Butylamine

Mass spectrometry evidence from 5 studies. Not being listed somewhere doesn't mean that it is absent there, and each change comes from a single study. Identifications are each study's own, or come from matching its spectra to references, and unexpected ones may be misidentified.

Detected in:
- inflorescence (Arabidopsis thaliana) [1 study]
- feces (Homo sapiens) [1 study]
- liver (Macaca fascicularis) [1 study]
- hepatic portal vein serum (Macaca fascicularis) [1 study]
- liver (Mus musculus) [1 study]
- blood serum (Mus musculus) [1 study]
- cultured cells (Staphylococcus aureus) [1 study]